**Streptomyces coelicolor SCO2831, Probable amino acid ABC transporter protein, ATP-binding component [Q9RDC0]**

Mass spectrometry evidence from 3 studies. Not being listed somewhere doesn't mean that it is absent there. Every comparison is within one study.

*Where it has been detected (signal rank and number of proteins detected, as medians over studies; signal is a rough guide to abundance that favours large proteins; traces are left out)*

* cultured cells [#990 of 1800 (3 studies, 450 to 1200)]

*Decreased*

* M1152 vs M145 at 33 h after inoculation, in mycelium of Streptomyces coelicolor M1152 from batch fermentations vs mycelium of Streptomyces coelicolor M145 from batch fermentations: 3.2x (n=3)
* atrA overexpression vs empty vector, both in scbA deletion strain, 27 h, in Streptomyces coelicolor A3(2) scbA deletion strains grown on solid 79NG medium: 1.6x (n=3)